Protein abundance in gastrula-stage Drosophila melanogaster embryos (rows 1–400 of 1602)

Fruit fly embryos were staged under oil to gastrulation, dechorionated and lysed whole in detergent buffer. The material combines embryos mutant for heartless, which encodes a fibroblast growth factor receptor needed for mesoderm cells to spread during gastrulation, with control embryos. One of the two sets was labelled with heavy lysine by raising the parent flies on yeast grown with that amino acid.

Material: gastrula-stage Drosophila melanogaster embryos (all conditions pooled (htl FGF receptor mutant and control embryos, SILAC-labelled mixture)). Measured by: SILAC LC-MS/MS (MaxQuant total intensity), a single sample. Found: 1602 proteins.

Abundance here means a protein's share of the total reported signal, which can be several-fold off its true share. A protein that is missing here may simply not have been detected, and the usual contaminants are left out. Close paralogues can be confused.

gene name	protein name	amount (%)
Yp1	Vitellogenin-1	9.1
Yp3	Vitellogenin-3	6.2
Yp2	Vitellogenin-2	5.1
eEF1alpha1	Elongation factor 1-alpha 1	2.7
Hsp83	Heat shock protein 83	2.4
Eno	Enolase	2.2
Hsc70-4	Heat shock 70 kDa protein cognate 4	2.2
RpS27A	Ubiquitin-ribosomal protein eS31 fusion protein	1.6
eEF2	Eukaryotic translation elongation factor 2	1.6
Cyp1	Peptidyl-prolyl cis-trans isomerase	1.5
tsr	Cofilin/actin-depolymerizing factor homolog	0.98
Hsp60A	Heat shock protein 60A	0.94
porin	Voltage-dependent anion-selective channel	0.88
Pdi	Protein disulfide-isomerase	0.83
RpLP0	Large ribosomal subunit protein uL10	0.81
ERP60	Protein disulfide-isomerase	0.79
eEF1gamma	Elongation factor 1-gamma	0.78
cib	Ciboulot, isoform A	0.77
RpLP1	Large ribosomal subunit protein P1	0.75
TER94	Transitional endoplasmic reticulum ATPase TER94	0.75
blw	ATP synthase subunit alpha, mitochondrial	0.75
apolpp	Apolipophorins	0.74
Act5C/Act42A	Actin-5C	0.7
Gapdh2	Glyceraldehyde-3-phosphate dehydrogenase 2	0.69
ATPsyn-beta-RA	ATP synthase subunit beta	0.69
alphaTub84D/alphaTub84B	Tubulin alpha-3 chain	0.69
Tctp	Translationally-controlled tumor protein homolog	0.68
betaTub56D	Tubulin beta-1 chain	0.67
sesB	ADP,ATP carrier protein	0.64
CG2852-RA	Peptidyl-prolyl cis-trans isomerase	0.64
RpL4	Large ribosomal subunit protein uL4	0.63
eEF5	Eukaryotic translation initiation factor 5A	0.62
eEF1beta	Probable elongation factor 1-beta	0.61
Prx2	Peroxiredoxin 2	0.6
CCT8	T-complex protein 1 subunit theta	0.6
Nlp	Nucleoplasmin-like protein	0.59
RpS18	Small ribosomal subunit protein uS13	0.59
eEF1delta	Probable elongation factor 1-delta	0.54
Hsc70-3	Endoplasmic reticulum chaperone BiP	0.52
Mdh2	Malate dehydrogenase, mitochondrial	0.52
Nap1	LD21576p	0.47
CCT4	T-complex protein 1 subunit delta	0.46
14-3-3epsilon	14-3-3 protein epsilon	0.45
Fkbp12	Peptidyl-prolyl cis-trans isomerase Fkbp12	0.44
RpS12	Small ribosomal subunit protein eS12	0.43
CCT6	Chaperonin containing TCP1 subunit 6	0.43
RpLP2	Large ribosomal subunit protein P2	0.43
bic	Transcription factor BTF3	0.42
Pyk	Pyruvate kinase	0.41
RpS3	Small ribosomal subunit protein uS3	0.4
Mdh1	Malate dehydrogenase	0.4
CCT7	T-complex protein 1 subunit eta	0.4
Pgk	Phosphoglycerate kinase	0.39
Hsp26	Heat shock protein 26	0.37
awd	Nucleoside diphosphate kinase	0.36
Uba1	E1 ubiquitin-activating enzyme	0.36
RpL10Ab	Large ribosomal subunit protein uL1	0.35
CCT5	T-complex protein 1 subunit epsilon	0.33
Echs1	Probable enoyl-CoA hydratase, mitochondrial	0.33
Mtpalpha	Trifunctional enzyme subunit alpha, mitochondrial	0.31
Rack1	Small ribosomal subunit protein RACK1	0.31
Hsp27	Heat shock protein 27	0.31
RpL13	Large ribosomal subunit protein eL13	0.3
CtsK1	26-29kD-proteinase	0.3
CycB3	G2/mitotic-specific cyclin-B3	0.3
CCT3	T-complex protein 1 subunit gamma	0.29
scu	3-hydroxyacyl-CoA dehydrogenase type-2	0.29
RpS7	Small ribosomal subunit protein eS7	0.29
HIP-R/HIP	Hsc70-interacting protein 2	0.28
CtsL1	Cathepsin L1	0.28
Pen	Importin subunit alpha	0.28
Ald1	Fructose-bisphosphate aldolase	0.28
BEST:CK00496	Uncharacterized protein, isoform A	0.28
Calr	Calreticulin	0.27
Tpi	Triosephosphate isomerase	0.26
Trxr1	Thioredoxin reductase 1, mitochondrial	0.25
Nacalpha	Nascent polypeptide-associated complex subunit alpha	0.25
Nurf-38	Inorganic pyrophosphatase	0.25
Tkt	transketolase	0.25
Ran	GTP-binding nuclear protein Ran	0.24
RpS2	Small ribosomal subunit protein uS5	0.24
RpL3	Large ribosomal subunit protein uL3	0.24
Adh	Alcohol dehydrogenase	0.24
Tudor-SN	Staphylococcal nuclease domain-containing protein 1	0.23
RpL7A	Large ribosomal subunit protein eL8	0.23
Cndp2	Carnosine dipeptidase 2, isoform A	0.23
Q9W457	Serine hydroxymethyltransferase	0.23
Glyp	Glycogen phosphorylase	0.22
TppII	Tripeptidyl-peptidase 2	0.22
mAcon1	Aconitate hydratase, mitochondrial	0.21
lost	LD30155p	0.21
RpL9	Large ribosomal subunit protein uL6	0.2
Rpn2	26S proteasome non-ATPase regulatory subunit 1	0.2
RpS25	Small ribosomal subunit protein eS25	0.2
fabp	Fatty acid-binding protein, muscle	0.2
Sumo	Small ubiquitin-related modifier	0.2
Idh	Isocitrate dehydrogenase	0.19
Df31	Anon1A4	0.19
Fdh	Alcohol dehydrogenase class-3	0.19
sta	Small ribosomal subunit protein uS2	0.19
Ar1	Aldo-keto reductase 1B	0.19
RpS21	Small ribosomal subunit protein eS21	0.19
Ahcy	Adenosylhomocysteinase	0.19
RpS16	Small ribosomal subunit protein uS9	0.18
Stip1	Stress-induced-phosphoprotein 1	0.18
ATPsyngamma	ATP synthase subunit gamma, mitochondrial	0.18
Hsc70-5	Heat shock 70 kDa protein cognate 5	0.18
Aldh	aldehyde dehydrogenase (NAD(+))	0.17
14-3-3zeta	14-3-3 protein zeta	0.17
Cam	Calmodulin	0.17
RpS23	Small ribosomal subunit protein uS12	0.17
Sod1	Superoxide dismutase [Cu-Zn]	0.16
Phgdh	GH03305p	0.16
Gdi	Rab GDP dissociation inhibitor	0.16
Gabat	(S)-3-amino-2-methylpropionate transaminase	0.16
Prosalpha3	Proteasome subunit alpha type-4	0.16
Rpt1	26S proteasome regulatory subunit 7	0.16
ATPsyndelta	ATP synthase F(1) complex subunit delta, mitochondrial	0.15
Caf1-55	Chromatin assembly factor 1 p55 subunit	0.15
RpL31	Large ribosomal subunit protein eL31	0.15
Uch	Ubiquitin carboxyl-terminal hydrolase	0.15
Got2	Aspartate aminotransferase	0.15
cathD	Cathepsin D	0.15
Droj2	DnaJ-like-2, isoform A	0.15
DppIII	Dipeptidyl peptidase 3	0.15
RpL11	Large ribosomal subunit protein uL5	0.14
SerRS	serine--tRNA ligase	0.14
Mcad	Medium-chain specific acyl-CoA dehydrogenase, mitochondrial	0.14
RpL12	Large ribosomal subunit protein uL11	0.14
capt	Adenylyl cyclase-associated protein	0.14
RpS11	Small ribosomal subunit protein uS17	0.14
Cth	cystathionine gamma-lyase	0.14
CCT1	T-complex protein 1 subunit alpha	0.14
Prosalpha1	Proteasome subunit alpha type-6	0.14
Nasp	Nuclear autoantigenic sperm protein homolog	0.14
Dmel\CG5355	Prolyl endopeptidase	0.14
SpdS	GH08387p	0.14
RpL27A	Large ribosomal subunit protein uL15	0.13
Rpt6	26S proteasome regulatory subunit 8	0.13
Rpt5	26S proteasome regulatory complex subunit p50	0.13
Fkbp59	FK506-binding protein 59	0.13
Akap200	A kinase anchor protein 200, isoform D	0.13
RpL5	Large ribosomal subunit protein uL18	0.12
RpL14	Large ribosomal subunit protein eL14	0.12
sqd	RNA-binding protein squid	0.12
Capr	Caprin homolog	0.12
Dmel\CG6180	GH25425p	0.12
Prosalpha4	Proteasome subunit alpha type-7-1	0.12
Rpn6	26S proteasome non-ATPase regulatory subunit 11	0.12
Lsd-2	Lipid storage droplets surface-binding protein 2	0.12
RpL21	Large ribosomal subunit protein eL21	0.12
Vha68-2	V-type proton ATPase catalytic subunit A isoform 2	0.12
Hsp110	Heatshock protein cognate 70Cb	0.12
chic	Profilin	0.11
Rpt2	26S proteasome regulatory subunit 4	0.11
CG10602	Leukotriene A(4) hydrolase	0.11
Nph	GEO09167p1	0.11
Prosalpha7	Proteasome subunit alpha type-3	0.11
RpS5b	Small ribosomal subunit protein uS7B	0.11
und	Methionine aminopeptidase 2	0.11
ScsbetaA	Succinate--CoA ligase [ADP-forming] subunit beta, mitochondrial	0.11
Prosalpha6	Proteasome subunit alpha type-1	0.1
Pcb	Pyruvate carboxylase	0.1
Rpn5	GH11341p	0.1
Tsf1	Transferrin	0.1
alphaTub67C	Tubulin alpha-4 chain	0.1
Mpcp2	Phosphate carrier protein, mitochondrial	0.1
UQCR-C1	Mitochondrial-processing peptidase subunit beta	0.1
Dld	Dihydrolipoyl dehydrogenase	0.1
eIF2gamma	Eukaryotic translation initiation factor 2 subunit 3	0.1
RpS19a	Small ribosomal subunit protein eS19A	0.1
grsm	AT31511p	0.1
Acaa	HL08109p	0.099
CCT2	T-complex protein 1 subunit beta	0.094
RnrL	Ribonucleoside-diphosphate reductase large subunit	0.092
eIF4A	Eukaryotic initiation factor 4A	0.092
ATPsynO	ATP synthase subunit O, mitochondrial	0.091
Karybeta3	FI07923p	0.089
Mtpbeta	acetyl-CoA C-acyltransferase	0.087
Nup358	E3 SUMO-protein ligase RanBP2	0.087
Glts	Glutamate synthase [NADH]	0.084
GlyRS	Glycine--tRNA ligase	0.083
GluProRS	Bifunctional glutamate/proline--tRNA ligase	0.083
wal	Electron transfer flavoprotein subunit alpha	0.083
Pgi	Glucose-6-phosphate isomerase	0.082
Rpn7	26S proteasome non-ATPase regulatory subunit 6	0.082
RpS27	40S ribosomal protein S27	0.081
Trx2	Thioredoxin-2	0.081
PCNA	Proliferating cell nuclear antigen	0.079
P32	CG6459 protein	0.079
RpS6	Small ribosomal subunit protein eS6	0.079
Idh3a	Probable isocitrate dehydrogenase [NAD] subunit alpha, mitochondrial	0.077
RpS14b	40S ribosomal protein S14	0.077
RpL22	Large ribosomal subunit protein eL22	0.076
SERCA	Calcium-transporting ATPase sarcoplasmic/endoplasmic reticulum type	0.076
RpS3A	Small ribosomal subunit protein eS1	0.075
pAbp	Polyadenylate-binding protein	0.075
Gp93	Heat shock protein 83	0.074
GstD1	Glutathione S-transferase D1	0.074
ATPsynCF6	ATP synthase-coupling factor 6, mitochondrial	0.074
RpL23A	FI01658p	0.074
RpL7	Large ribosomal subunit protein uL30	0.073
CG33123-RA	leucine--tRNA ligase	0.072
Hel25E	ATP-dependent RNA helicase WM6	0.072
Dp1	Dodeca-satellite-binding protein 1, isoform A	0.071
Vha55	V-type proton ATPase subunit B	0.071
MetRS	Methionine--tRNA ligase, cytoplasmic	0.07
Cisd	CDGSH iron-sulfur domain protein	0.07
tzn	hydroxyacylglutathione hydrolase	0.07
zip	Myosin heavy chain, non-muscle	0.07
Prosbeta2	Proteasome subunit beta type	0.069
RpL18	Large ribosomal subunit protein eL18	0.069
ras	Inosine-5'-monophosphate dehydrogenase	0.069
Khc	Kinesin heavy chain	0.068
BEST:GH11240	Bifunctional purine biosynthesis protein ATIC	0.068
Phb2	Prohibitin	0.068
nudC	Nuclear migration protein nudC	0.067
Art1	type I protein arginine methyltransferase	0.067
RpL6	Large ribosomal subunit protein eL6	0.067
Amun	Amun, isoform A	0.066
Dmel\CG9135	CG9135 protein	0.065
Pp2A-29B	Serine/threonine-protein phosphatase PP2A 65 kDa regulatory subunit	0.065
COX5A	Cytochrome c oxidase subunit 5A, mitochondrial	0.064
Argk1	Arginine kinase 1	0.064
PHGPx	Glutathione peroxidase	0.063
Prosalpha5	Proteasome subunit alpha type-5	0.063
Tmem214	AT01533p	0.062
bnb	Protein bangles and beads	0.062
RpS9	Small ribosomal subunit protein uS4	0.062
Usp5	Ubiquitin carboxyl-terminal hydrolase	0.062
Pdhb	Pyruvate dehydrogenase E1 component subunit beta, mitochondrial	0.06
Acadvl	Very long-chain specific acyl-CoA dehydrogenase, mitochondrial	0.06
TyrRS	Tyrosine--tRNA ligase	0.06
Uba2	SUMO-activating enzyme subunit	0.059
RpS4	Small ribosomal subunit protein eS4	0.059
Rpt3	26S proteasome regulatory subunit 6B	0.059
Nmt	Glycylpeptide N-tetradecanoyltransferase	0.059
alt	Aluminum tubes, isoform G	0.059
eRF3	Eukaryotic translation release factor 3, isoform A	0.058
Grp170	Hypoxia up-regulated protein 1	0.058
Prx5	Peroxiredoxin-5	0.058
Rpn8	26S proteasome non-ATPase regulatory subunit 7	0.058
Dmel\CG14715	Peptidyl-prolyl cis-trans isomerase	0.057
Fum1	fumarate hydratase	0.057
AlaRS	Alanine--tRNA ligase, cytoplasmic	0.057
Rab1	FI01544p	0.057
GstE6	Glutathione S transferase E6	0.057
Uch-L5	Ubiquitin carboxyl-terminal hydrolase	0.057
Jabba	Jabba, isoform B	0.057
Fkbp39	39 kDa FK506-binding nuclear protein	0.056
Dmel\CG31075	Uncharacterized protein, isoform A	0.055
CaBP1	Protein disulfide-isomerase A6 homolog	0.055
Rpn1	26S proteasome non-ATPase regulatory subunit 2	0.054
Gapdh1	Glyceraldehyde-3-phosphate dehydrogenase 1	0.053
Ltn1	E3 ubiquitin-protein ligase listerin	0.053
Aats-lys	Lysine--tRNA ligase	0.052
Rab11	Rab11	0.052
Psat	Phosphoserine aminotransferase	0.051
Inos	Inositol-3-phosphate synthase	0.051
RpS15	40S ribosomal protein S15	0.05
RpS8	Small ribosomal subunit protein eS8	0.05
RPA1	Replication protein A 70 kDa DNA-binding subunit	0.05
RpL30	Large ribosomal subunit protein eL30	0.05
flr	Actin-interacting protein 1	0.05
prtp	Thioredoxin domain-containing protein 5 homolog	0.05
bsf	Leucine-rich PPR motif-containing protein, mitochondrial	0.049
Prx3	Thioredoxin-dependent peroxide reductase, mitochondrial	0.049
Dip-B	Dipeptidase B, isoform A	0.049
Gdh	Glutamate dehydrogenase, mitochondrial	0.049
janA	Sex-regulated protein janus-A	0.048
Prosbeta7	Proteasome subunit beta type-4	0.048
Scsalpha1	Succinate--CoA ligase [ADP/GDP-forming] subunit alpha, mitochondrial	0.047
Fer2LCH	Ferritin light chain	0.046
Fer1HCH	Ferritin heavy chain	0.046
RpL24	Large ribosomal subunit protein eL24	0.046
Moe	Moesin/ezrin/radixin homolog 1	0.045
pont	RuvB-like helicase 1	0.045
CG5174	LD44733p	0.045
Grx3	LD40224p	0.044
AdSL	Adenylosuccinate lyase	0.044
ATPsynD	ATP synthase subunit d, mitochondrial	0.044
UK114	RutC family protein UK114	0.044
Acly	ATP-citrate synthase	0.043
RPA2	CG9273 protein	0.043
Hsdl2	Hydroxysteroid dehydrogenase-like protein 2	0.043
Phb1	Prohibitin 1	0.043
Dmel\CG3226	Calcyclin-binding protein	0.043
Dmel\CG6028	GH23390p	0.042
Usp14	Ubiquitin carboxyl-terminal hydrolase	0.042
Irp-1B	Cytoplasmic aconitate hydratase	0.042
cPges	Cytosolic Prostaglandin E synthase	0.041
RpS24	40S ribosomal protein S24	0.04
r	Multifunctional protein r	0.04
Dmel\CG8507	LD29322p	0.04
GstS1	Glutathione S-transferase S1	0.04
CysRS	Cysteine--tRNA ligase, cytoplasmic	0.039
Ote	Otefin	0.039
Cbs	Cystathionine beta-synthase	0.039
lig	Protein lingerer	0.039
dUTPase	Deoxyuridine 5'-triphosphate nucleotidohydrolase	0.039
La	La protein homolog	0.039
Anp32a	Acidic leucine-rich nuclear phosphoprotein 32 family member A	0.039
RpL32	Large ribosomal subunit protein eL32	0.039
Pp2B-14D	Serine/threonine-protein phosphatase 2B catalytic subunit 2	0.039
Rpt4	26S proteasome regulatory complex subunit p42D	0.039
Dmel\CG4598	Enoyl-CoA delta isomerase 1, mitochondrial	0.038
r-l	Uridine 5'-monophosphate synthase	0.038
Vha26	V-type proton ATPase subunit E	0.038
msps	Protein mini spindles	0.038
eIF3c	Eukaryotic translation initiation factor 3 subunit C	0.037
Mgtor	Nucleoprotein TPR	0.037
ND-ACP	Acyl carrier protein, mitochondrial	0.037
Su(var)205	Heterochromatin protein 1	0.037
BcDNA:RE63412	E2 ubiquitin-conjugating enzyme	0.037
CG11005	LD44221p	0.037
Prosalpha2	Proteasome subunit alpha type-2	0.036
CNBP	CCHC-type zinc finger nucleic acid binding protein	0.036
RpS28b	Small ribosomal subunit protein eS28	0.036
GCS2alpha	Glucosidase II subunit alpha	0.036
kra	Protein krasavietz	0.036
mRpL12	GM03767p	0.036
eIF4E1	Eukaryotic translation initiation factor 4E1	0.036
P5CDh1	Multifunctional fusion protein	0.036
vib	MIP08680p	0.036
Taldo	Probable transaldolase	0.036
Rm62	ATP-dependent RNA helicase p62	0.035
HisRS	histidine--tRNA ligase	0.035
eIF3l	Eukaryotic translation initiation factor 3 subunit L	0.035
IleRS	Isoleucine--tRNA ligase, cytoplasmic	0.034
UQCR-C2	AT02348p	0.034
eIF3m	Eukaryotic translation initiation factor 3 subunit M	0.034
RpL23	Large ribosomal subunit protein uL14	0.034
Prosbeta4	Proteasome subunit beta type	0.034
GILT1	GILT-like protein 1	0.034
EfTuM	Elongation factor Tu	0.033
Mgstl	Microsomal glutathione S-transferase 1	0.033
Prosbeta6	Proteasome subunit beta type-1	0.033
Sgt	LD24721p	0.033
eRF1	Eukaryotic peptide chain release factor subunit 1	0.033
Etfb	Electron transfer flavoprotein subunit beta	0.033
Dmel\CG13887	Endoplasmic reticulum transmembrane protein	0.032
OstDelta	Dolichyl-diphosphooligosaccharide--protein glycosyltransferase subunit 2	0.032
msk	D-Importin 7/RanBP7	0.032
Mcm3	DNA replication licensing factor Mcm3	0.032
Dmel\CG10565	LD23875p	0.031
CG11688	Aminopeptidase	0.031
Txl	AT08565p	0.031
ThrRS	threonine--tRNA ligase	0.031
endos	Endosulfine, isoform A	0.031
TFAM	LD40493p	0.031
eIF5	Eukaryotic translation initiation factor 5	0.031
EndoGI	Endonuclease G inhibitor, isoform A	0.031
anon-WO0153538.36	GM14349p	0.03
hoip	NHP2-like protein 1 homolog	0.03
Rpn9	26S proteasome non-ATPase regulatory subunit 13	0.03
Pglym78	Phosphoglycerate mutase	0.03
Sar1	small monomeric GTPase	0.03
Dmel\CG1440	Bleomycin hydrolase	0.03
His4	Histone H4	0.03
Rab5	Ras-related protein Rab5	0.03
Idh3b	Isocitric dehydrogenase subunit beta	0.03
CG1371	LD18215p	0.03
eIF4G		0.03
Chc	Clathrin heavy chain	0.03
Prosbeta3	Proteasome subunit beta type-3	0.03
PpD3	protein-serine/threonine phosphatase	0.03
Vha13	V-type proton ATPase subunit G	0.029
Hibadh	3-hydroxyisobutyrate dehydrogenase, mitochondrial	0.029
Vps4	vesicle-fusing ATPase	0.029
AOX3	Aldehyde oxidase 3, isoform A	0.029
Dmel\CG5515	FI08802p	0.029
stai	Stathmin	0.029
Dek	Protein DEK	0.029
GH07925p	Short/branched chain specific acyl-CoA dehydrogenase, mitochondrial	0.029
Pfdn2	Probable prefoldin subunit 2	0.028
tws	Protein phosphatase PP2A 55 kDa regulatory subunit	0.028
CanB2/CanB	Calcineurin subunit B type 2	0.028
rin	AT27578p	0.028
Hacl	2-hydroxyacyl-CoA lyase	0.028
Dhpr	Dihydropteridine reductase	0.027
BcDNA:RH17411	GEO09647p1	0.027
Nplp2	Neuropeptide-like 2	0.027
Mitofilin	MICOS complex subunit Mic60	0.027
Pgm1	Phosphoglucomutase 1	0.027
Mtap	S-methyl-5'-thioadenosine phosphorylase	0.027
AsnRS	Asparagine--tRNA ligase, cytoplasmic	0.026
ERp44	Endoplasmic reticulum protein 44, isoform C	0.026
ApepP	Xaa-Pro aminopeptidase ApepP	0.026
eIF1	Eukaryotic translation initiation factor eIF1	0.026
mod	DNA-binding protein modulo	0.025
Tapdelta	Translocon-associated protein subunit delta	0.025
HINT1	Histidine triad nucleotide binding protein 1, isoform B	0.025
Mcm2	DNA replication licensing factor Mcm2	0.025
DCTN2-p50	Dynactin subunit 2	0.025
eIF2beta	Eukaryotic translation initiation factor 2 subunit 2	0.025
Hrb87F	Heterogeneous nuclear ribonucleoprotein 87F	0.025
Tm1	Tropomyosin-1, isoforms 9A/A/B	0.025
eIF2alpha	Eukaryotic translation initiation factor 2 subunit 1	0.025
Gip	Putative hydroxypyruvate isomerase	0.025
GstO2	Glutathione S transferase O2, isoform B	0.024

The yolk proteins Yp1, Yp3 and Yp2 are the most abundant, as expected for early embryos that still carry maternally deposited yolk. Below them come translation elongation factors, chaperones such as Hsp83 and Hsc70-4, and glycolytic enzymes like enolase.